## txn, Thioredoxin, Danio rerio

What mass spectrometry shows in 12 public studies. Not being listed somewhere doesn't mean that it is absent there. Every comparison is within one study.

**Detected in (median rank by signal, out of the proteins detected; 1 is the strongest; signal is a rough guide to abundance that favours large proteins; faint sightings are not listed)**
sperm | rank 67 of 4700 (1 study)
liver | rank 220 of 5200 (1 study)
larval trunk | rank 360 of 5700 (1 study)
larva | rank 420 of 6000 (1 study)
embryo | rank 480 of 4100 (2 studies, 320 to 640)
telencephalon | rank 90 of 130 (1 study)
eye | rank 420 of 2700 (1 study)
tectum and habenula | rank 230 of 720 (1 study)
medulla oblongata | rank 290 of 580 (1 study)
heart atrium | rank 510 of 830 (1 study)
ventricle | rank 1500 of 5000 (1 study)
atrium | rank 1700 of 5300 (1 study)
endothelial cells | rank 1100 of 2000 (1 study)

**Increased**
atria of adult zebrafish hearts | ttnaΔ9/Δ9 vs wild type | 2.5x (n=3)